# SGS domain-containing protein (TGGT1_231590) in Toxoplasma gondii

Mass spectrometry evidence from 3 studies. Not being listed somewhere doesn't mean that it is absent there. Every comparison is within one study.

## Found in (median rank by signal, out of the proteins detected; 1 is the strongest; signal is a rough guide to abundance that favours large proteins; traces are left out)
- tachyzoites — no. 2000 of 4800 (2 studies, 1900 to 2100)
- cultured cells — no. 1800 of 2600 (1 study)

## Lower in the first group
- Toxoplasma gondii GT1 tachyzoites purified from infected human foreskin fibroblast cultures; iron depletion (deferoxamine) vs control: 2.9x (n=3)